## Perfusate amino acids after one hour versus baseline in normothermically perfused human circulatory-death donor kidneys

Kidneys donated after circulatory death and not used for transplantation were perfused at body temperature with a red-blood-cell-based perfusate. This comparison sets perfusate drawn after one hour of perfusion against the fluid sampled before the kidney was connected. Glucose, lactate and amino acids were measured by targeted LC-MS.

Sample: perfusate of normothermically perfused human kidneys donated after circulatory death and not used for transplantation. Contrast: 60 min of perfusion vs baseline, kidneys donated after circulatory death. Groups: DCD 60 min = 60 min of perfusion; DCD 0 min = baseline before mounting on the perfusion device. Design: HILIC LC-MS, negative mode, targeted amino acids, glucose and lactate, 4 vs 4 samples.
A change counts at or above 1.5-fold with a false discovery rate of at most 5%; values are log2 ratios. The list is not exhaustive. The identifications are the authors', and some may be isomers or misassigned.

Of 18 compounds compared, 15 were higher and 1 lower in “DCD 60 min” than in “DCD 0 min”.

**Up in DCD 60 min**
Name,Log2 fold change,Same direction in,q
Methionine,+7.2,4/4,3e-06
Asparagine,+4.0,4/4,0.0003
Serine,+3.8,4/4,0.0002
Alanine,+3.8,4/4,0.0002
Threonine,+3.5,4/4,0.0002
Tyrosine,+3.4,4/4,0.0002
Tryptophan,+3.0,4/4,0.0002
Arginine,+2.7,4/4,0.0007
Leucine or Isoleucine,+2.5,4/4,0.0002
Proline,+2.4,4/4,0.0002
Phenylalanine,+2.4,4/4,8e-05
Valine,+2.2,4/4,8e-05
Glycine,+1.8,4/4,0.001
Glutamic acid,+1.7,4/4,0.001
Ornithine,+1.0,4/4,0.002

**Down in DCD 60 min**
Name,Log2 fold change,Same direction in,q
Glutamine,-2.2,4/4,0.04

Nearly all measured amino acids increase, with methionine showing by far the largest rise because it is barely detectable in the starting fluid, which inflates its fold change. Glutamine is the one amino acid that decreases, consistent with the kidney's known uptake of glutamine. Without a kidney-free circuit control, release from red cells cannot be excluded.